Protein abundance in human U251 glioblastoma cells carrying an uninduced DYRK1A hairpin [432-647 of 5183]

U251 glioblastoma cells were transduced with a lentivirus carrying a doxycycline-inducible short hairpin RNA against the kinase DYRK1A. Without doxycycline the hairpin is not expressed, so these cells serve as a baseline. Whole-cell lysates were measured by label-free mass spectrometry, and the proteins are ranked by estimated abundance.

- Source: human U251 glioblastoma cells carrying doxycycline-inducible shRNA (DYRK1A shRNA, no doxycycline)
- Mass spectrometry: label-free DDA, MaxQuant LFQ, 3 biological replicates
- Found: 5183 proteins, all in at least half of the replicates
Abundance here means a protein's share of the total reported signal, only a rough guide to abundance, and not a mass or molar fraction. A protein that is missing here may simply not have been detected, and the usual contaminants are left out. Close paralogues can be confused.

432. SPARC (SPARC) [P09486] [0.044%]
433. CACYBP (Calcyclin-binding protein) [Q9HB71] [0.044%]
434. AP2A1 (AP-2 complex subunit alpha-1) [O95782] [0.044%]
435. PHB2 (Prohibitin-2) [Q99623] [0.044%]
436. DHX15 (ATP-dependent RNA helicase DHX15) [O43143] [0.044%]
437. CYB5R3 (NADH-cytochrome b5 reductase 3) [P00387] [0.044%]
438. YARS1 (Tyrosine--tRNA ligase, cytoplasmic) [P54577] [0.043%]
439. PSMA5 (Proteasome subunit alpha type-5) [P28066] [0.043%]
440. EHD1 (EH domain-containing protein 1) [Q9H4M9] [0.043%]
441. CAV1 (Caveolin-1) [Q03135] [0.043%]
442. RNPEP (Aminopeptidase B) [Q9H4A4] [0.043%]
443. PSMC5 (26S proteasome regulatory subunit 8) [P62195] [0.043%]
444. ATIC (Bifunctional purine biosynthesis protein ATIC) [P31939] [0.043%]
445. RAD23B (UV excision repair protein RAD23 homolog B) [P54727] [0.043%]
446. CPNE3 (Copine-3) [O75131] [0.043%]
447. SCARB2 (Lysosome membrane protein 2) [Q14108] [0.043%]
448. RPS16 (Small ribosomal subunit protein uS9) [P62249] [0.043%]
449. TUBA1A/TUBA3D/TUBA3C/… (Tubulin alpha-1A chain) [Q71U36] [0.042%]
450. KPNA2 (Importin subunit alpha-1) [P52292] [0.042%]
451. SERPINB6 (Serpin B6) [P35237] [0.042%]
452. SSBP1 (Single-stranded DNA-binding protein, mitochondrial) [Q04837] [0.042%]
453. RPS20 (Small ribosomal subunit protein uS10) [P60866] [0.042%]
454. RPS8 (Small ribosomal subunit protein eS8) [P62241] [0.042%]
455. IDH3A (Isocitrate dehydrogenase [NAD] subunit alpha, mitochondrial) [P50213] [0.042%]
456. RPS11 (Small ribosomal subunit protein uS17) [P62280] [0.042%]
457. HPRT1 (Hypoxanthine-guanine phosphoribosyltransferase) [P00492] [0.042%]
458. GSTO1 (Glutathione S-transferase omega-1) [P78417] [0.042%]
459. GSTM3 (Glutathione S-transferase Mu 3) [P21266] [0.042%]
460. RPL26 (Large ribosomal subunit protein uL24) [P61254] [0.042%]
461. CAD (Multifunctional protein CAD) [P27708] [0.042%]
462. NAP1L1 (Nucleosome assembly protein 1-like 1) [P55209] [0.042%]
463. DLD (Dihydrolipoyl dehydrogenase, mitochondrial) [P09622] [0.042%]
464. ATP1B3 (Sodium/potassium-transporting ATPase subunit beta-3) [P54709] [0.042%]
465. TARS1 (Threonine--tRNA ligase 1, cytoplasmic) [P26639] [0.041%]
466. NPC2 (NPC intracellular cholesterol transporter 2) [P61916] [0.041%]
467. PLIN3 (Perilipin-3) [O60664] [0.041%]
468. SOD2 (Superoxide dismutase [Mn], mitochondrial) [P04179] [0.041%]
469. GLUD1/GLUD2 (Glutamate dehydrogenase 1, mitochondrial) [P00367] [0.041%]
470. BANF1 (Barrier-to-autointegration factor) [O75531] [0.041%]
471. PSMD6 (26S proteasome non-ATPase regulatory subunit 6) [Q15008] [0.041%]
472. TPM1 (Tropomyosin alpha-1 chain) [P09493] [0.041%]
473. TRIM4 (E3 ubiquitin-protein ligase TRIM4) [Q9C037] [0.041%]
474. EIF3F (Eukaryotic translation initiation factor 3 subunit F) [O00303] [0.041%]
475. P4HA1 (Prolyl 4-hydroxylase subunit alpha-1) [P13674] [0.041%]
476. EIF5B (Eukaryotic translation initiation factor 5B) [O60841] [0.041%]
477. EIF2S1 (Eukaryotic translation initiation factor 2 subunit 1) [P05198] [0.041%]
478. SLC25A3 (Solute carrier family 25 member 3) [Q00325] [0.04%]
479. RPS23 (Small ribosomal subunit protein uS12) [P62266] [0.04%]
480. HSD17B10 (3-hydroxyacyl-CoA dehydrogenase type-2) [Q99714] [0.04%]
481. ASPH (Aspartyl/asparaginyl beta-hydroxylase) [Q12797] [0.04%]
482. LMAN2 (Vesicular integral-membrane protein VIP36) [Q12907] [0.04%]
483. LAP3 (Cytosol aminopeptidase) [P28838] [0.04%]
484. STRAP (Serine-threonine kinase receptor-associated protein) [Q9Y3F4] [0.04%]
485. TPR (Nucleoprotein TPR) [P12270] [0.04%]
486. H2BC21/H2BC3/H2BC17/… (Histone H2B type 2-E) [Q16778] [0.04%]
487. APMAP (Adipocyte plasma membrane-associated protein) [Q9HDC9] [0.04%]
488. PREP (Prolyl endopeptidase) [P48147] [0.039%]
489. RPS6 (Small ribosomal subunit protein eS6) [P62753] [0.039%]
490. SERPINH1 (Serpin H1) [P50454] [0.039%]
491. RPS25 (Small ribosomal subunit protein eS25) [P62851] [0.039%]
492. IPO9 (Importin-9) [Q96P70] [0.039%]
493. SHMT2 (Serine hydroxymethyltransferase, mitochondrial) [P34897] [0.039%]
494. RUVBL2 (RuvB-like 2) [Q9Y230] [0.039%]
495. CUL4B (Cullin-4B) [Q13620] [0.039%]
496. RPS15 (Small ribosomal subunit protein uS19) [P62841] [0.039%]
497. U2AF2 (Splicing factor U2AF 65 kDa subunit) [P26368] [0.039%]
498. NASP (Nuclear autoantigenic sperm protein) [P49321] [0.039%]
499. RPS13 (Small ribosomal subunit protein uS15) [P62277] [0.039%]
500. PRDX5 (Peroxiredoxin-5, mitochondrial) [P30044] [0.039%]
501. TRIM28 (Transcription intermediary factor 1-beta) [Q13263] [0.039%]
502. RAB5C (Ras-related protein Rab-5C) [P51148] [0.038%]
503. SMS (Spermine synthase) [P52788] [0.038%]
504. VAT1 (Synaptic vesicle membrane protein VAT-1 homolog) [Q99536] [0.038%]
505. ACOT7 (Cytosolic acyl coenzyme A thioester hydrolase) [O00154] [0.038%]
506. HNRNPUL2 (Heterogeneous nuclear ribonucleoprotein U-like protein 2) [Q1KMD3] [0.037%]
507. USP5 (Ubiquitin carboxyl-terminal hydrolase 5) [P45974] [0.037%]
508. ATP6V1B2 (V-type proton ATPase subunit B, brain isoform) [P21281] [0.037%]
509. EPB41L3 (Band 4.1-like protein 3) [Q9Y2J2] [0.037%]
510. TUBB3 (Tubulin beta-3 chain) [Q13509] [0.037%]
511. PRMT1 (Protein arginine N-methyltransferase 1) [Q99873] [0.037%]
512. VCAN (Versican core protein) [P13611] [0.037%]
513. RCN2 (Reticulocalbin-2) [Q14257] [0.037%]
514. DCTN1 (Dynactin subunit 1) [Q14203] [0.037%]
515. CTSA (Lysosomal protective protein) [P10619] [0.037%]
516. ARFGEF1 (Brefeldin A-inhibited guanine nucleotide-exchange protein 1) [Q9Y6D6] [0.036%]
517. EIF3G (Eukaryotic translation initiation factor 3 subunit G) [O75821] [0.036%]
518. ALDH7A1 (Alpha-aminoadipic semialdehyde dehydrogenase) [P49419] [0.036%]
519. ENAH (Protein enabled homolog) [A0A0U1RRM6] [0.036%]
520. CRYAB (Alpha-crystallin B chain) [P02511] [0.036%]
521. PSMB1 (Proteasome subunit beta type-1) [P20618] [0.036%]
522. ACAT1 (Acetyl-CoA acetyltransferase, mitochondrial) [P24752] [0.036%]
523. RPS21 (Small ribosomal subunit protein eS21) [P63220] [0.036%]
524. UBE2N (Ubiquitin-conjugating enzyme E2 N) [P61088] [0.036%]
525. UQCRC1 (Cytochrome b-c1 complex subunit 1, mitochondrial) [P31930] [0.036%]
526. DBI (Acyl-CoA-binding protein) [P07108] [0.036%]
527. SF3B1 (Splicing factor 3B subunit 1) [O75533] [0.036%]
528. RAP1B/RAP1BL (Ras-related protein Rap-1b) [P61224] [0.036%]
529. SEPTIN7 (Septin-7) [Q16181] [0.036%]
530. CD59 (CD59 glycoprotein) [P13987] [0.036%]
531. ARPC4 (Actin-related protein 2/3 complex subunit 4) [P59998] [0.036%]
532. RPL22 (Large ribosomal subunit protein eL22) [P35268] [0.036%]
533. ANP32A (Acidic leucine-rich nuclear phosphoprotein 32 family member A) [P39687] [0.036%]
534. AGPS (Alkyldihydroxyacetonephosphate synthase, peroxisomal) [O00116] [0.036%]
535. CAST (Calpastatin) [P20810] [0.036%]
536. RAC1/RAC2 (Ras-related C3 botulinum toxin substrate 1) [P63000] [0.035%]
537. DPP3 (Dipeptidyl peptidase 3) [Q9NY33] [0.035%]
538. CSDE1 (Cold shock domain-containing protein E1) [O75534] [0.035%]
539. DDX17 (Probable ATP-dependent RNA helicase DDX17) [Q92841] [0.035%]
540. ZYX (Zyxin) [Q15942] [0.035%]
541. VAPA (Vesicle-associated membrane protein-associated protein A) [Q9P0L0] [0.035%]
542. EIF3E (Eukaryotic translation initiation factor 3 subunit E) [P60228] [0.035%]
543. PSMD12 (26S proteasome non-ATPase regulatory subunit 12) [O00232] [0.035%]
544. PSMD7 (26S proteasome non-ATPase regulatory subunit 7) [P51665] [0.035%]
545. PEPD (Xaa-Pro dipeptidase) [P12955] [0.035%]
546. SEC61A1 (Protein transport protein Sec61 subunit alpha isoform 1) [P61619] [0.035%]
547. MAPRE1 (Microtubule-associated protein RP/EB family member 1) [Q15691] [0.035%]
548. ATP2A2 (Sarcoplasmic/endoplasmic reticulum calcium ATPase 2) [P16615] [0.035%]
549. RPL14 (Large ribosomal subunit protein eL14) [P50914] [0.035%]
550. CTPS1 (CTP synthase 1) [P17812] [0.035%]
551. MYLK (Myosin light chain kinase, smooth muscle) [Q15746] [0.035%]
552. IDH1 (Isocitrate dehydrogenase [NADP] cytoplasmic) [O75874] [0.034%]
553. RPL32 (Large ribosomal subunit protein eL32) [P62910] [0.034%]
554. ARCN1 (Coatomer subunit delta) [P48444] [0.034%]
555. TPD52L2 (Tumor protein D54) [O43399] [0.034%]
556. NRP2 (Neuropilin-2) [O60462] [0.034%]
557. CLTA (Clathrin light chain A) [P09496] [0.034%]
558. CAPRIN1 (Caprin-1) [Q14444] [0.034%]
559. RPS17 (Small ribosomal subunit protein eS17) [P08708] [0.033%]
560. ACAT2 (Acetyl-CoA acetyltransferase, cytosolic) [Q9BWD1] [0.033%]
561. HDGF (Hepatoma-derived growth factor) [P51858] [0.033%]
562. RPL18 (Large ribosomal subunit protein eL18) [Q07020] [0.033%]
563. PSMC6 (26S proteasome regulatory subunit 10B) [P62333] [0.033%]
564. ERP44 (Endoplasmic reticulum resident protein 44) [Q9BS26] [0.033%]
565. NUTF2 (Nuclear transport factor 2) [P61970] [0.033%]
566. ETFA (Electron transfer flavoprotein subunit alpha, mitochondrial) [P13804] [0.033%]
567. OTUB1 (Ubiquitin thioesterase OTUB1) [Q96FW1] [0.033%]
568. UGGT1 (UDP-glucose:glycoprotein glucosyltransferase 1) [Q9NYU2] [0.033%]
569. SUPT16H (FACT complex subunit SPT16) [Q9Y5B9] [0.033%]
570. LASP1 (LIM and SH3 domain protein 1) [Q14847] [0.033%]
571. NARS1 (Asparagine--tRNA ligase, cytoplasmic) [O43776] [0.033%]
572. GRHPR (Glyoxylate reductase/hydroxypyruvate reductase) [Q9UBQ7] [0.033%]
573. MCM6 (DNA replication licensing factor MCM6) [Q14566] [0.033%]
574. RAB2A (Ras-related protein Rab-2A) [P61019] [0.033%]
575. UBA2 (SUMO-activating enzyme subunit 2) [Q9UBT2] [0.033%]
576. PDE1C (Dual specificity calcium/calmodulin-dependent 3',5'-cyclic nucleotide phosphodiesterase 1C) [Q14123] [0.032%]
577. MCM3 (DNA replication licensing factor MCM3) [P25205] [0.032%]
578. CTNND1 (Catenin delta-1) [O60716] [0.032%]
579. PRKAR1A (cAMP-dependent protein kinase type I-alpha regulatory subunit) [P10644] [0.032%]
580. AIFM1 (Apoptosis-inducing factor 1, mitochondrial) [O95831] [0.032%]
581. CMPK1 (UMP-CMP kinase) [P30085] [0.032%]
582. RPL27 (Large ribosomal subunit protein eL27) [P61353] [0.032%]
583. COL6A1 (Collagen alpha-1(VI) chain) [P12109] [0.032%]
584. PRPF19 (Pre-mRNA-processing factor 19) [Q9UMS4] [0.032%]
585. UPF1 (Regulator of nonsense transcripts 1) [Q92900] [0.032%]
586. RTCB (RNA-splicing ligase RtcB homolog) [Q9Y3I0] [0.032%]
587. TBCA (Tubulin-specific chaperone A) [O75347] [0.032%]
588. CD109 (CD109 antigen) [Q6YHK3] [0.032%]
589. SMC4 (Structural maintenance of chromosomes protein 4) [Q9NTJ3] [0.032%]
590. PFAS (Phosphoribosylformylglycinamidine synthase) [O15067] [0.032%]
591. RPL30 (Large ribosomal subunit protein eL30) [P62888] [0.032%]
592. LGALS3BP (Galectin-3-binding protein) [Q08380] [0.032%]
593. UBE2L3/UBE2L5 (Ubiquitin-conjugating enzyme E2 L3) [P68036] [0.031%]
594. PSMA3 (Proteasome subunit alpha type-3) [P25788] [0.031%]
595. SARS1 (Serine--tRNA ligase, cytoplasmic) [P49591] [0.031%]
596. MCM5 (DNA replication licensing factor MCM5) [P33992] [0.031%]
597. RPL21 (Large ribosomal subunit protein eL21) [P46778] [0.031%]
598. PLOD3 (Multifunctional procollagen lysine hydroxylase and glycosyltransferase LH3) [O60568] [0.031%]
599. MARS1 (Methionine--tRNA ligase, cytoplasmic) [P56192] [0.031%]
600. PAFAH1B3 (Platelet-activating factor acetylhydrolase IB subunit alpha1) [Q15102] [0.031%]
601. PSMC3 (26S proteasome regulatory subunit 6A) [R4GNH3] [0.031%]
602. FARSA (Phenylalanine--tRNA ligase alpha subunit) [Q9Y285] [0.031%]
603. COX4I1 (Cytochrome c oxidase subunit 4 isoform 1, mitochondrial) [P13073] [0.031%]
604. NNMT (Nicotinamide N-methyltransferase) [P40261] [0.031%]
605. CPNE1 (Copine-1) [Q99829] [0.031%]
606. SKP1 (S-phase kinase-associated protein 1) [P63208] [0.031%]
607. FEN1 (Flap endonuclease 1) [P39748] [0.031%]
608. TNS3 (Tensin-3) [Q68CZ2] [0.031%]
609. GLRX3 (Glutaredoxin-3) [O76003] [0.031%]
610. RPS10 [A0A1W2PQS6] [0.03%]
611. KPNA4 (Importin subunit alpha-3) [O00629] [0.03%]
612. CTSC (Dipeptidyl peptidase 1) [P53634] [0.03%]
613. SCRN1 (Secernin-1) [Q12765] [0.03%]
614. SH3BGRL3 (SH3 domain-binding glutamic acid-rich-like protein 3) [Q9H299] [0.03%]
615. HSD17B4 (Peroxisomal multifunctional enzyme type 2) [P51659] [0.03%]
616. GLB1 (Beta-galactosidase) [P16278] [0.03%]
617. DUT (Deoxyuridine 5'-triphosphate nucleotidohydrolase, mitochondrial) [P33316] [0.03%]
618. ADH5 (Alcohol dehydrogenase class-3) [P11766] [0.03%]
619. PSMA2 (Proteasome subunit alpha type-2) [P25787] [0.03%]
620. RPL13 (Large ribosomal subunit protein eL13) [P26373] [0.03%]
621. PSAT1 (Phosphoserine aminotransferase) [Q9Y617] [0.03%]
622. SNU13 (NHP2-like protein 1) [P55769] [0.03%]
623. MGST1 (Microsomal glutathione S-transferase 1) [P10620] [0.03%]
624. EIF3M (Eukaryotic translation initiation factor 3 subunit M) [Q7L2H7] [0.03%]
625. PGLS (6-phosphogluconolactonase) [O95336] [0.03%]
626. ACTR1A (Alpha-centractin) [P61163] [0.03%]
627. PSME2 (Proteasome activator complex subunit 2) [Q9UL46] [0.03%]
628. RBBP4 (Histone-binding protein RBBP4) [Q09028] [0.03%]
629. STAT3 (Signal transducer and activator of transcription 3) [P40763] [0.03%]
630. PPP2CA (Serine/threonine-protein phosphatase 2A catalytic subunit alpha isoform) [P67775] [0.03%]
631. ATL3 (Atlastin-3) [Q6DD88] [0.03%]
632. ARHGAP1 (Rho GTPase-activating protein 1) [Q07960] [0.03%]
633. CRYZ (Quinone oxidoreductase) [Q08257] [0.03%]
634. ATP5PB (ATP synthase peripheral stalk subunit b, mitochondrial) [P24539] [0.03%]
635. FARSB (Phenylalanine--tRNA ligase beta subunit) [Q9NSD9] [0.03%]
636. PRPS1 (Ribose-phosphate pyrophosphokinase 1) [P60891] [0.03%]
637. NUP93 (Nuclear pore complex protein Nup93) [Q8N1F7] [0.029%]
638. HEXA (Beta-hexosaminidase subunit alpha) [P06865] [0.029%]
639. ARF1/ARF3 (ADP-ribosylation factor 1) [P84077] [0.029%]
640. FKBP4 (Peptidyl-prolyl cis-trans isomerase FKBP4) [Q02790] [0.029%]
641. SHMT1 (Serine hydroxymethyltransferase, cytosolic) [P34896] [0.029%]
642. PPP1R12A (Protein phosphatase 1 regulatory subunit 12A) [O14974] [0.029%]
643. DNAJA2 (DnaJ homolog subfamily A member 2) [O60884] [0.029%]
644. GMPS (GMP synthase [glutamine-hydrolyzing]) [P49915] [0.029%]
645. STT3A (Dolichyl-diphosphooligosaccharide--protein glycosyltransferase subunit STT3A) [P46977] [0.029%]
646. TWF2 (Twinfilin-2) [Q6IBS0] [0.029%]
647. RAB10 (Ras-related protein Rab-10) [P61026] [0.029%]